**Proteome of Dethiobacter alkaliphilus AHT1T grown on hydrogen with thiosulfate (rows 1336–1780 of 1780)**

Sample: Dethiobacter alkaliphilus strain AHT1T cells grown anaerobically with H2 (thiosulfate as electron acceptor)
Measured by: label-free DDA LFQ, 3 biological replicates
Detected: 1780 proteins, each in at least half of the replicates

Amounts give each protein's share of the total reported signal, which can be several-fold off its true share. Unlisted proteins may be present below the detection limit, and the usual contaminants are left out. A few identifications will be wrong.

id	description	amount (ppm)
WP_008518269.1	flagellar assembly protein FliW	66
WP_008517034.1	ribonuclease HII	65
WP_008513734.1	YkgJ family cysteine cluster protein	64
WP_008517960.1	ferredoxin:thioredoxin reductase	64
WP_008513827.1	carbon-nitrogen hydrolase family protein	64
WP_008518373.1	ATP-binding protein	64
WP_008515707.1	permease-like cell division protein FtsX	64
WP_008515335.1	GPR endopeptidase	64
WP_008517476.1	sensor histidine kinase	64
WP_008517222.1	CAP domain-containing protein	64
WP_008514281.1	iron chaperone	64
WP_008519034.1	MTH1187 family thiamine-binding protein	63
WP_008517523.1	efflux RND transporter periplasmic adaptor subunit	63
WP_008517519.1	DNA mismatch repair protein MutS	63
WP_008514871.1	cobyrinate a,c-diamide synthase	63
WP_008514966.1	1-deoxy-D-xylulose-5-phosphate synthase	63
WP_008516829.1	phosphoribosylglycinamide formyltransferase	63
WP_008515075.1	hypothetical protein	63
WP_008515808.1	ATP-binding protein	63
WP_008517197.1	TRAP transporter permease	62
WP_008514724.1	FAD-binding protein	62
WP_008515813.1	alpha/beta hydrolase	62
WP_008518256.1	flagellar protein FlaG	62
WP_040379125.1	flagellar biosynthesis protein FlhA	62
WP_008516030.1	UDP-N-acetylmuramoyl-L-alanine--D-glutamate ligase	61
WP_008515309.1	ATP-binding protein	61
WP_008518265.1	flagellar hook-associated protein FlgK	61
WP_008515578.1	response regulator transcription factor	61
WP_008519021.1	sensor histidine kinase	61
WP_008516969.1	hypothetical protein	60
WP_008517691.1	sigma-70 family RNA polymerase sigma factor	60
WP_008515576.1	sensor histidine kinase	60
WP_008516683.1	ATP-binding protein	60
WP_008515642.1	Abi family protein	60
WP_008514481.1	selenium metabolism-associated LysR family transcriptional regulator	60
WP_008515216.1	MBL fold metallo-hydrolase	59
WP_008517281.1	NAD(P)H-dependent glycerol-3-phosphate dehydrogenase	59
WP_008516482.1	asparagine synthase-related protein	58
WP_008518650.1	ferredoxin reductase family protein	58
WP_008513851.1	23S rRNA (uracil(1939)-C(5))-methyltransferase RlmD	58
WP_008514806.1	hypothetical protein	58
WP_008519218.1	class I SAM-dependent methyltransferase	58
WP_008517211.1	butyrate kinase	58
WP_040378887.1	CBS domain-containing protein	58
WP_008519051.1	P-II family nitrogen regulator	58
WP_008518745.1	germination protein YpeB	57
WP_008517525.1	efflux RND transporter permease subunit	57
WP_008517420.1	CxxH/CxxC protein	57
WP_008515460.1	TIGR03936 family radical SAM-associated protein	57
WP_008516775.1	acyl--CoA ligase family protein	57
WP_008513896.1	alpha/beta hydrolase	56
WP_008518507.1	2-oxoacid:acceptor oxidoreductase family protein	56
WP_008516185.1	hypothetical protein	56
WP_040378894.1	radical SAM protein	56
WP_008518109.1	Veg family protein	56
WP_008515265.1	sigma 54-interacting transcriptional regulator	56
WP_008515911.1	DUF3365 domain-containing protein	56
WP_008517675.1	16S rRNA (cytosine(967)-C(5))-methyltransferase RsmB	56
WP_008514113.1	HAD hydrolase-like protein	56
WP_243441136.1	helix-turn-helix transcriptional regulator	55
WP_008516535.1	CDP-glycerol--poly(glycerophosphate) glycerophosphotransferase	55
WP_008518957.1	CoA-binding protein	55
WP_243441170.1	IreB family regulatory phosphoprotein	55
WP_008518673.1	galactose-1-phosphate uridylyltransferase	55
WP_008517466.1	cysteine desulfurase	55
WP_008515933.1	glycine/betaine ABC transporter substrate-binding protein	55
WP_008518302.1	2Fe-2S iron-sulfur cluster-binding protein	55
WP_008514863.1	histidine phosphatase family protein	55
WP_008516163.1	tetratricopeptide repeat protein	54
WP_008516472.1	abortive infection family protein	54
WP_040378334.1	methionine gamma-lyase family protein	54
WP_008515927.1	exodeoxyribonuclease III	54
WP_008517305.1	hypothetical protein	54
WP_008517666.1	primosomal protein N	54
WP_008518262.1	flagellar export chaperone FlgN	54
WP_008516802.1	GyrI-like domain-containing protein	54
WP_008517403.1	ATP-binding protein	53
WP_008515252.1	DUF1048 domain-containing protein	53
WP_008515998.1	peptidoglycan editing factor PgeF	53
WP_008518853.1	EFR1 family ferrodoxin	53
WP_143753433.1	metal-sensitive transcriptional regulator	53
WP_008518087.1	DNA polymerase III subunit	53
WP_040378418.1	CoA protein activase	53
WP_008516685.1	amino acid ABC transporter permease	53
WP_008517330.1	FAD-binding protein	53
WP_008517988.1	metal ABC transporter ATP-binding protein	53
WP_008518743.1	hypothetical protein	52
WP_008517178.1	RtcB family protein	52
WP_008514889.1	cobyric acid synthase	52
WP_008513894.1	serine hydrolase	52
WP_008517425.1	threonine ammonia-lyase	52
WP_008517898.1	HesA/MoeB/ThiF family protein	52
WP_008518271.1	carbon storage regulator CsrA	52
WP_008515737.1	YvcK family protein	52
WP_243441153.1	acyl-CoA dehydrogenase	52
WP_008514194.1	tRNA (adenosine(37)-N6)-threonylcarbamoyltransferase complex transferase subunit TsaD	52
WP_008517077.1	ABC transporter ATP-binding protein/permease	52
WP_143753350.1	alpha/beta hydrolase	51
WP_008518017.1	MarR family transcriptional regulator	51
WP_008514122.1	holo-ACP synthase	51
WP_008514710.1	DUF362 domain-containing protein	51
WP_008515062.1	hypothetical protein	51
WP_243441135.1	precorrin-6A reductase	51
WP_008514533.1	glycoside hydrolase family 15 protein	50
WP_143753357.1	tRNA 2-thiouridine(34) synthase MnmA	50
WP_008514888.1	cobalt-precorrin-5B (C(1))-methyltransferase CbiD	50
WP_008519078.1	ACT domain-containing protein	50
WP_008513962.1	ABC-2 transporter permease	50
WP_008516519.1	phosphonopyruvate decarboxylase	50
WP_008516037.1	PASTA domain-containing penicillin-binding protein	50
WP_008516462.1	YifB family Mg chelatase-like AAA ATPase	50
WP_008517238.1	sensor histidine kinase	49
WP_008514796.1	AAA family ATPase	49
WP_008514890.1	cobyric acid synthase	49
WP_008517814.1	dipicolinate synthase subunit B	49
WP_008517412.1	histidine phosphatase family protein	49
WP_008518195.1	flagellar hook-basal body protein	49
WP_008516870.1	class I SAM-dependent methyltransferase	49
WP_008516130.1	histidinol-phosphatase HisJ family protein	49
WP_143753349.1	anti-sigma factor	49
WP_008518768.1	cytidylate kinase family protein	49
WP_008514204.1	metallophosphoesterase	49
WP_008516136.1	imidazole glycerol phosphate synthase subunit HisH	48
WP_008518108.1	sporulation peptidase YabG	48
WP_008515996.1	hypothetical protein	48
WP_008516740.1	class I SAM-dependent methyltransferase	48
WP_008516496.1	aminotransferase class I/II-fold pyridoxal phosphate-dependent enzyme	48
WP_008518542.1	hypothetical protein	48
WP_008515482.1	DNA repair protein RadC	48
WP_143753347.1	hypothetical protein	48
WP_008514189.1	tRNA (adenosine(37)-N6)-threonylcarbamoyltransferase complex dimerization subunit type 1 TsaB	47
WP_008517755.1	isoprenyl transferase	47
WP_008514856.1	NAD(P)/FAD-dependent oxidoreductase	47
WP_008516522.1	phosphonoacetaldehyde reductase	47
WP_008514990.1	SpoIIIAH-like family protein	47
WP_008518436.1	PAS domain-containing protein	47
WP_008514333.1	hypothetical protein	47
WP_008514406.1	anthranilate synthase component I	46
WP_008514364.1	lactate utilization protein	46
WP_008515772.1	class I SAM-dependent methyltransferase	46
WP_008517255.1	sensor histidine kinase	46
WP_008516489.1	glycosyltransferase family 4 protein	46
WP_008519282.1	protease complex subunit PrcB family protein	46
WP_008517494.1	dicarboxylate/amino acid:cation symporter	46
WP_008517697.1	bifunctional DNA-formamidopyrimidine glycosylase/DNA-(apurinic or apyrimidinic site) lyase	46
WP_008514648.1	hypothetical protein	46
WP_008513937.1	SEC-C domain-containing protein	46
WP_008515317.1	16S rRNA (uracil(1498)-N(3))-methyltransferase	46
WP_040378332.1	ferredoxin family protein	46
WP_008518956.1	YebC/PmpR family DNA-binding transcriptional regulator	46
WP_008514881.1	cobalt-precorrin 5A hydrolase	45
WP_008513705.1	ferredoxin oxidoreductase	45
WP_008514908.1	D-alanyl-D-alanine carboxypeptidase	45
WP_008516134.1	imidazole glycerol phosphate synthase subunit HisF	45
WP_008514427.1	replication-associated recombination protein A	45
WP_008515831.1	3-deoxy-7-phosphoheptulonate synthase	45
WP_008516748.1	HD-GYP domain-containing protein	45
WP_008516487.1	glycosyltransferase family 1 protein	45
WP_008517517.1	DNA alkylation repair protein	45
WP_008516020.1	FtsQ-type POTRA domain-containing protein	45
WP_008513913.1	YdiU family protein	45
WP_008519056.1	ANTAR domain-containing protein	44
WP_008515552.1	BlaI/MecI/CopY family transcriptional regulator	44
WP_008519111.1	glutaredoxin family protein	44
WP_008518365.1	polyprenyl synthetase family protein	44
WP_008518418.1	DUF362 domain-containing protein	44
WP_008517548.1	ATP-binding protein	44
WP_040378258.1	aminodeoxychorismate/anthranilate synthase component II	44
WP_008518699.1	M50 family metallopeptidase	44
WP_008518250.1	flagellar hook-basal body complex protein FliE	43
WP_008514008.1	TetR/AcrR family transcriptional regulator	43
WP_008518267.1	flagellar hook-associated protein FlgL	43
WP_008516711.1	5-oxoprolinase subunit PxpA	43
WP_008519166.1	penicillin acylase family protein	43
WP_008515483.1	Maf family protein	43
WP_008514803.1	CCA tRNA nucleotidyltransferase	43
WP_008517459.1	ABC transporter permease	43
WP_008517458.1	ABC transporter permease	42
WP_008515740.1	RNA polymerase factor sigma-54	42
WP_008514563.1	anti sigma factor C-terminal domain-containing protein	42
WP_008516425.1	glycine/betaine ABC transporter substrate-binding protein	42
WP_008518277.1	flagellin lysine-N-methylase	42
WP_008513892.1	hypothetical protein	42
WP_008516494.1		42
WP_008515731.1	phosphatase	42
WP_008514598.1	hypothetical protein	42
WP_008514246.1	2-amino-4-hydroxy-6-hydroxymethyldihydropteridine diphosphokinase	41
WP_008518437.1	PAS domain S-box protein	41
WP_008514410.1	phosphoribosylanthranilate isomerase	41
WP_008514970.1	exodeoxyribonuclease VII large subunit	41
WP_008515809.1	uroporphyrinogen decarboxylase family protein	41
WP_008518774.1	FAD-binding oxidoreductase	41
WP_008514226.1	MarR family winged helix-turn-helix transcriptional regulator	40
WP_008517417.1	metalloenzyme domain protein	40
WP_008514211.1	EVE domain-containing protein	40
WP_008513995.1	NAD(P)/FAD-dependent oxidoreductase	40
WP_008518625.1	asparagine synthase-related protein	40
WP_008514551.1	HAD family hydrolase	40
WP_161598011.1	diguanylate cyclase	40
WP_008513781.1	type II toxin-antitoxin system Phd/YefM family antitoxin	39
WP_040378958.1	ABC-ATPase domain-containing protein	39
WP_008518776.1	tRNA adenosine(34) deaminase TadA	39
WP_008516997.1	YceD family protein	39
WP_008514027.1	class I SAM-dependent methyltransferase	39
WP_008514018.1	ABC transporter ATP-binding protein	39
WP_008514053.1	diadenylate cyclase CdaA	39
WP_008517792.1	ABC transporter substrate-binding protein	39
WP_008518217.1	flagellar biosynthetic protein FliO	39
WP_008518338.1	RNA methyltransferase	39
WP_008515912.1	response regulator transcription factor	38
WP_008514536.1	glycogen debranching enzyme family protein	38
WP_008515679.1	ATP-dependent RecD-like DNA helicase	38
WP_008516692.1	[FeFe] hydrogenase H-cluster radical SAM maturase HydG	38
WP_008516624.1	agmatinase	38
WP_008514805.1	aldehyde ferredoxin oxidoreductase	38
WP_008516931.1	HAMP domain-containing histidine kinase	38
WP_008516890.1	6-phosphofructokinase	38
WP_008514715.1	flavodoxin domain-containing protein	38
WP_008518459.1	tRNA dihydrouridine synthase DusB	38
WP_040378479.1	bis(5-nucleosyl)-tetraphosphatase (symmetrical) YqeK	38
WP_040378405.1	cysteine-rich CWC family protein	37
WP_008516689.1	[FeFe] hydrogenase H-cluster radical SAM maturase HydE	37
WP_008513862.1	LytTR family transcriptional regulator DNA-binding domain-containing protein	37
WP_008518817.1	TAXI family TRAP transporter solute-binding subunit	37
WP_008516524.1	CDP-glycerol--poly(glycerophosphate) glycerophosphotransferase	37
WP_008515064.1	DUF2293 domain-containing protein	37
WP_008513914.1	PrkA family serine protein kinase	37
WP_008515135.1	CotH kinase family protein	37
WP_008519143.1	tetratricopeptide repeat protein	36
WP_008518856.1	cation diffusion facilitator family transporter	36
WP_008514450.1	PHP domain-containing protein	36
WP_008518747.1	MgtC/SapB family protein	36
WP_008515327.1	heat-inducible transcriptional repressor HrcA	36
WP_008516762.1	formate dehydrogenase accessory sulfurtransferase FdhD	36
WP_008518423.1	cyclase family protein	36
WP_196776597.1	PadR family transcriptional regulator	36
WP_008518482.1	MTH1187 family thiamine-binding protein	36
WP_008516217.1	hypothetical protein	35
WP_083798653.1	site-specific integrase	35
WP_008515358.1	DUF4349 domain-containing protein	35
WP_008516402.1	sigma 54-interacting transcriptional regulator	35
WP_008514109.1	PadR family transcriptional regulator	35
WP_008516517.1	NTP transferase domain-containing protein	35
WP_008513877.1	DUF5714 domain-containing protein	35
WP_008514800.1	MGMT family protein	35
WP_008513711.1	thiamine pyrophosphate-dependent enzyme	34
WP_008514343.1	DUF4007 family protein	34
WP_008514609.1	type II toxin-antitoxin system Phd/YefM family antitoxin	34
WP_008517228.1	HD domain-containing protein	34
WP_008514717.1	protein-L-isoaspartate(D-aspartate) O-methyltransferase	34
WP_008517903.1	GTP 3,8-cyclase MoaA	34
WP_008517599.1	amino acid ABC transporter permease	34
WP_008517812.1	dipicolinate synthase subunit DpsA	33
WP_008518170.1	protein-glutamate O-methyltransferase CheR	33
WP_008516790.1	sigma-54-dependent Fis family transcriptional regulator	33
WP_008514501.1	tRNA (adenosine(37)-N6)-dimethylallyltransferase MiaA	33
WP_008516458.1	DUF4352 domain-containing protein	33
WP_008517526.1	TolC family protein	32
WP_008514714.1	TetR/AcrR family transcriptional regulator	32
WP_008515668.1	3-hydroxyacyl-ACP dehydratase FabZ	32
WP_008516631.1	penicillin-binding protein 1A	32
WP_008514793.1	helicase-exonuclease AddAB subunit AddA	32
WP_008517534.1	putative glycoside hydrolase	32
WP_008514660.1	hypothetical protein	32
WP_008519120.1	cob(I)yrinic acid a,c-diamide adenosyltransferase	32
WP_008514171.1	polysaccharide deacetylase family protein	32
WP_008515244.1	DUF3887 domain-containing protein	32
WP_008517968.1	substrate-binding domain-containing protein	32
WP_008515862.1	alpha/beta hydrolase	32
WP_008514290.1	hypothetical protein	32
WP_008516555.1	UDP-N-acetylglucosamine 1-carboxyvinyltransferase	31
WP_008514288.1	radical SAM protein	31
WP_008516652.1	plasmid pRiA4b ORF-3 family protein	31
WP_008516672.1	WYL domain-containing protein	31
WP_008517224.1	LysM peptidoglycan-binding domain-containing protein	31
WP_008517817.1	aspartate kinase	30
WP_008518196.1	flagellar basal-body rod protein FlgF	30
WP_008518645.1	hypothetical protein	30
WP_008515806.1	carbamoyl-phosphate synthase large subunit	30
WP_008514320.1	gamma-glutamylcyclotransferase	30
WP_243441156.1	ABC transporter ATP-binding protein/permease	30
WP_008516960.1	UDP-glucose/GDP-mannose dehydrogenase family protein	30
WP_050780766.1	PadR family transcriptional regulator	30
WP_008516921.1	ATP-binding cassette domain-containing protein	30
WP_008516603.1	peptide chain release factor N(5)-glutamine methyltransferase	30
WP_008518427.1	TetR/AcrR family transcriptional regulator	29
WP_008514804.1	carboxypeptidase regulatory-like domain-containing protein	29
WP_008518243.1	flagellar assembly protein FliH	29
WP_008518046.1	peptide-methionine (S)-S-oxide reductase	29
WP_008517624.1	NYN domain-containing protein	29
WP_008515121.1	AAA family ATPase	29
WP_008518429.1	type II toxin-antitoxin system Phd/YefM family antitoxin	29
WP_008514666.1	ParM/StbA family protein	28
WP_008517126.1	hypothetical protein	28
WP_008514866.1	threonine-phosphate decarboxylase CobD	28
WP_008513706.1	thiamine pyrophosphate-dependent enzyme	28
WP_008515436.1	hypothetical protein	28
WP_008513991.1	ABC transporter ATP-binding protein	28
WP_008519158.1	class I SAM-dependent methyltransferase	28
WP_008518032.1	ABC transporter substrate-binding protein	27
WP_008514582.1	hypothetical protein	27
WP_008516532.1	acylphosphatase	27
WP_008518741.1	BlaI/MecI/CopY family transcriptional regulator	27
WP_008518241.1	flagellar protein export ATPase FliI	27
WP_008514795.1	helicase-exonuclease AddAB subunit AddB	27
WP_008513702.1	carbon monoxide dehydrogenase subunit beta	27
WP_008518434.1	methyl-accepting chemotaxis protein	27
WP_008516663.1	acyl-CoA/acyl-ACP dehydrogenase	27
WP_008513974.1	HAMP domain-containing histidine kinase	27
WP_008513916.1	SpoVR family protein	27
WP_008517508.1	transglycosylase SLT domain-containing protein	27
WP_008517023.1	putative DNA-binding protein	27
WP_008516929.1	ABC transporter ATP-binding protein	27
WP_008516715.1	hypothetical protein	27
WP_008519323.1	GntR family transcriptional regulator	26
WP_008513793.1	pyruvate:ferredoxin (flavodoxin) oxidoreductase	26
WP_008517159.1	hypothetical protein	26
WP_243441121.1	hypothetical protein	26
WP_008515587.1	multiheme cytochrome	25
WP_008518390.1	TraR/DksA C4-type zinc finger protein	25
WP_040378346.1	DUF1850 domain-containing protein	25
WP_008517595.1	DUF2889 domain-containing protein	25
WP_008517243.1	polysaccharide deacetylase family protein	25
WP_008517464.1	4Fe-4S binding protein	25
WP_008519022.1	CCA tRNA nucleotidyltransferase	25
WP_008517677.1	23S rRNA (adenine(2503)-C(2))-methyltransferase RlmN	25
WP_008517045.1	asparagine synthase (glutamine-hydrolyzing)	25
WP_008514185.1	thiamine-phosphate kinase	24
WP_008513996.1	YgiQ family radical SAM protein	24
WP_008515123.1	Flp pilus assembly protein CpaB	24
WP_008514602.1	sigma-70 family RNA polymerase sigma factor	24
WP_008513796.1	GntR family transcriptional regulator	24
WP_008518809.1	LysM peptidoglycan-binding domain-containing protein	24
WP_008517391.1	Lon family ATP-dependent protease	24
WP_008515407.1	NADH-quinone oxidoreductase subunit NuoE	24
WP_040378492.1	CtsR family transcriptional regulator	24
WP_008518805.1	DinB family protein	24
WP_008516065.1	LysR family transcriptional regulator	24
WP_008515534.1	DUF2179 domain-containing protein	23
WP_040378910.1	ABC transporter ATP-binding protein	23
WP_008518255.1	flagellar export chaperone FlgN	23
WP_008517531.1	HAD-IC family P-type ATPase	23
WP_008514097.1	reductive dehalogenase	23
WP_008513972.1	response regulator transcription factor	22
WP_243441161.1	DUF116 domain-containing protein	22
WP_008515405.1	2Fe-2S iron-sulfur cluster-binding protein	22
WP_040378650.1	cytochrome c3 family protein	22
WP_008519243.1	DUF4342 domain-containing protein	22
WP_040379237.1	PhzF family phenazine biosynthesis protein	22
WP_008516023.1	UDP-N-acetylglucosamine 1-carboxyvinyltransferase	22
WP_008516995.1	PDZ domain-containing protein	22
WP_008516480.1	glycosyltransferase	21
WP_008518587.1	nodulation protein NfeD	21
WP_008514591.1	hypothetical protein	21
WP_008517205.1	aromatic acid exporter family protein	21
WP_008513847.1	EstA family serine hydrolase	21
WP_008514606.1	PIN domain-containing protein	21
WP_008516012.1	ABC transporter ATP-binding protein	21
WP_008516563.1	AbrB/MazE/SpoVT family DNA-binding domain-containing protein	20
WP_008514979.1	O-sialoglycoprotein endopeptidase	20
WP_008519043.1	OsmC family protein	20
WP_008517149.1	amidohydrolase family protein	20
WP_008515721.1	excinuclease ABC subunit UvrC	20
WP_008514059.1	bifunctional GlmU protein	20
WP_008516932.1	response regulator transcription factor	20
WP_008513798.1	ABC transporter ATP-binding protein	20
WP_008515725.1	histidine kinase	19
WP_008514764.1	hypothetical protein	19
WP_008513984.1	anaerobic carbon-monoxide dehydrogenase catalytic subunit	19
WP_008513698.1	ATP-binding protein	19
WP_008516046.1	TlpA family protein disulfide reductase	18
WP_143753441.1	uracil-DNA glycosylase	18
WP_008518735.1	type II toxin-antitoxin system VapC family toxin	18
WP_040378261.1	hypothetical protein	18
WP_008517881.1	tRNA lysidine(34) synthetase TilS	18
WP_008517741.1	hypothetical protein	18
WP_008515873.1	2-oxoacid:acceptor oxidoreductase family protein	18
WP_008515944.1	efflux RND transporter periplasmic adaptor subunit	18
WP_008516287.1	KOW domain-containing RNA-binding protein	18
WP_008517241.1	ABC transporter ATP-binding protein	17
WP_008516962.1	NAD-dependent epimerase/dehydratase family protein	17
WP_008517592.1	response regulator	17
WP_008517783.1	tRNA pseudouridine(55) synthase TruB	17
WP_040378571.1	pyridoxamine 5-phosphate oxidase family protein	17
WP_008516789.1	AarF/ABC1/UbiB kinase family protein	17
WP_008516501.1	protein-tyrosine-phosphatase	17
WP_008518281.1	hypothetical protein	17
WP_008518051.1	putative beta-lysine N-acetyltransferase	17
WP_040378568.1	nuclear transport factor 2 family protein	16
WP_040378761.1	L-threonylcarbamoyladenylate synthase	16
WP_008514757.1	S8 family peptidase	16
WP_008515713.1	PDZ domain-containing protein	16
WP_008514240.1	HD domain-containing protein	16
WP_008519329.1	hypothetical protein	16
WP_008518424.1	spore coat protein	16
WP_008514413.1	3-deoxy-7-phosphoheptulonate synthase	16
WP_040378260.1	DUF294 nucleotidyltransferase-like domain-containing protein	15
WP_008514298.1	alpha/beta hydrolase	15
WP_008515948.1	AbrB/MazE/SpoVT family DNA-binding domain-containing protein	15
WP_008515910.1	four-helix bundle copper-binding protein	15
WP_008515913.1	hydroxyphenylacetyl-CoA thioesterase PaaI	14
WP_243441163.1	AhpC/TSA family protein	14
WP_008516471.1	IS66-like element ISDeal1 family transposase	14
WP_008514308.1	type II toxin-antitoxin system RelE/ParE family toxin	14
WP_008514720.1	pyridoxal phosphate-dependent aminotransferase	14
WP_008514429.1	IMPACT family protein	14
WP_008516533.1	acylphosphatase	14
WP_008514254.1	uracil-DNA glycosylase	14
WP_008513945.1	hypothetical protein	13
WP_083798795.1	flagellar biosynthesis protein FlhB	13
WP_040378705.1	energy-coupling factor transporter transmembrane protein EcfT	13
WP_008514559.1	stage II sporulation protein P	13
WP_008513912.1	(Fe-S)-binding protein	13
WP_040379229.1	helix-turn-helix transcriptional regulator	13
WP_008515400.1	SCP2 sterol-binding domain-containing protein	12
WP_008516209.1	6-bladed beta-propeller	12
WP_008517569.1	sensor histidine kinase	12
WP_008514798.1	DNA repair exonuclease	12
WP_008516907.1	CBS domain-containing protein	12
WP_008515597.1	MBL fold metallo-hydrolase	11
WP_008517478.1	transcriptional repressor	11
WP_008514554.1	hypothetical protein	10
WP_008518443.1	dynamin family protein	10
WP_083798603.1	alpha-glucan family phosphorylase	10
WP_008518273.1	diguanylate cyclase	9.3
WP_008514069.1	hypothetical protein	8.9
WP_008519149.1	ribbon-helix-helix protein, CopG family	8.9
WP_008517292.1	stage II sporulation protein P	8.6
WP_008517860.1	SpoIID/LytB domain-containing protein	8.6
WP_008514049.1	AmmeMemoRadiSam system radical SAM enzyme	8.4
WP_008515590.1	6-bladed beta-propeller	8
WP_008514284.1	nuclear transport factor 2 family protein	8
WP_008515931.1	ABC transporter ATP-binding protein	7.7
WP_008515953.1	sugar phosphate isomerase/epimerase	7.6
WP_040379292.1	DRTGG domain-containing protein	7.3
WP_008518787.1	aminomethyl-transferring glycine dehydrogenase subunit GcvPA	7.1
WP_008515866.1	thiamine pyrophosphate-dependent enzyme	7
WP_008518444.1	MMPL family transporter	6.7
WP_008515776.1	adenylyl-sulfate kinase	6.1
WP_008517798.1	polysaccharide deacetylase family protein	6.1
WP_008518807.1	OsmC family protein	6
WP_040378888.1	PhoH family protein	4
WP_008517287.1	metalloregulator ArsR/SmtB family transcription factor	3
WP_008515868.1	2-ketoisovalerate ferredoxin oxidoreductase subunit alpha	2.7
WP_008514291.1	hypothetical protein	1.8